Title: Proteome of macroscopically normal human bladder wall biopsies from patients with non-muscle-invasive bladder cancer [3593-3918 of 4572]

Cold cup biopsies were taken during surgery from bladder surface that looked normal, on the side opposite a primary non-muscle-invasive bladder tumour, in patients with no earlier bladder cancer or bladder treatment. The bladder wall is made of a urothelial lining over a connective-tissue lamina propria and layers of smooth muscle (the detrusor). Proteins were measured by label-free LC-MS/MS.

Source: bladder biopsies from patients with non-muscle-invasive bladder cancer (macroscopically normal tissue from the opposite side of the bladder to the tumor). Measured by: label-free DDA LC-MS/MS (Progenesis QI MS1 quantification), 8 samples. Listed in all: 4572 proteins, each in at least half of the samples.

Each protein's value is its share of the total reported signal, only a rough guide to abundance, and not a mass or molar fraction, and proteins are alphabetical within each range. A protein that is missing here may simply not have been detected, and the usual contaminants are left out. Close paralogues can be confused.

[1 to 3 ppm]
AARSD1
AASDHPPT
AASS
ABCF2
ABHD12
ACAP2
ACOT11
ACP3
ACP6
ADPGK
AGPAT3
AHCYL2
ANAPC1
ANKHD1
ANKRD22
ANKRD28
AP1M2
APP
APPL2
ARAP3
ARHGAP4
ARHGEF37
ARL2BP
ARRDC1
ASCC3
ASRGL1
ATAD3B
ATF7IP
ATP5IF1
ATXN7L3B
AUP1
B4GALT1/B4GALT5
BABAM1
BAIAP2
BAIAP2L1
BORCS6
BRD4
BUD31
CASP4
CCDC86
CD248
CD2BP2
CDC42BPA
CELF2
CFAP20
CHCHD4
CHMP7
CHST14
CIAO1
CIAO2A
CIB1
CLASP1
CLNS1A
CNOT2
COBLL1
COG2
COG3
COG8
COPS7B
CPS1
CPSF3
CPZ
CRISP3
CTR9
CTSK
CWF19L1
CYB561
CYFIP2
CYP2S1
CYP51A1
DCAF8
DCTD
DDR1
DDX27
DERPC
DHPS
DHRS11
DHX36
DIPK2A
DMPK/LATS1
DNAJC7
DNAJC9
DPP4
EEFSEC
EHHADH
EIF2B2
ELP3
EMC3
EMC8
EML3
EOGT
EPS8L3
ERBIN
EVI2B
EXOSC2
F10
F13B
FAAH
FAF1
FAM114A2
FAM3D
FAM50A
FBXO2
FCER1G
FCSK
FIBP
FMR1
FNBP1L
FUCA2
GADD45GIP1
GALNT7
GAPVD1
GIGYF2
GLUL
GMPR
GRIPAP1
GRK2
GRPEL1
GSDMA
GTF3C1
HBS1L
HCCS
HDAC6
HDDC2
HECTD3
HGH1
HIP1
HLA-F
HMG20A
HOOK1
HTT
HYPK
IFIT1
IKBKG
IL4I1
INPP5D
IPO4
KRI1
L2HGDH
LACTB2
LAS1L
LILRA3
LIMCH1
LIMD1
LMAN2L
LPCAT1
LPCAT4
LSR
LY6D
LYAR
MAN1A1
MAN2C1
MAP1A
MAP2K2
MCAT
MCM4
MECR
METTL3
MFAP1
MFN1
MGAM
MGAT1
MID1
MMAA
MOB3A
MPP7
MPRIP
MROH1
MRPL13
MRPL23
MRPL28
MRPL4
MRPL50
MRPS17
MRPS23
MRPS30
MRPS35
MSH2
MSRB2
MTMR6
MUC13
MYO5B
NBEAL2
NECTIN2
NFS1
NFYC
NINJ1
NIP7
NMRK1
NOL11
NOP9
NPC1
NR2C2AP
NT5C3A
NTPCR
NUB1
NUDCD3
NUDT19/CENPF
NUP85
OCIAD2
OSBPL9
OTUD6B
OXA1L
PAAF1
PARN
PC
PDK3
PES1
PEX3
PFKFB2
PGPEP1
PHF2
PI4K2A
PI4KA
PIGU
PIP4K2C
PLCD4
PLCG2
PLEKHF2
POLDIP3
POLR2A
PPP1R1B
PPP2R5A
PPP2R5C
PPP4R2
PPP4R3A
PRKCI
PRPF3
PRPF38A
PRRC2C
PSMG2
PSMG3
PTPRA
PUM3
PYCR1
RAB3GAP1
RAB3GAP2
RABEP2
RABL6
RASSF2
RBBP5
RBM17
RBM27
RBM28
RBM47
REL
RELCH
RETN
RFC5
RIOX2
RNF114
RNF170
RNMT
RRM1
RTN2
RUSF1
SAFB2
SARG
SCAF11
SCAF8
SCFD2
SDF2
SELENOO
SEMA3F
SEPTIN1
SFRP1
SH2D4A
SH3PXD2B
SHPK
SLC16A3
SLC27A4
SLC4A1AP
SMARCD2
SMPD4
SNAPIN
SOAT1
SORL1
SPG21
SSC5D
STARD5
STK38L
STRIP1
STX18
SYNE2
TACC1
TAPBPL
TARS2
TBC1D15
THBS2
THOC2
THOC3
TMA7
TMEM14C
TMEM30A
TMEM41A
TMEM87B/EXOC3L1
TMTC3
TOR1A/TOR2A
TOR1AIP2
TPMT
TRABD
TRIM21
TRIP12
TRMT1
TRRAP
TSPAN6
UACA
UBL4A
UNC13D
USP47
USP8
VAT1L
VPS33A
VPS50
WBP11
WDR18
WDR3
WDR5
XPC
YES1
YME1L1
YTHDF3
ZAP70
ZC3HAV1L
ZNF287
ZPR1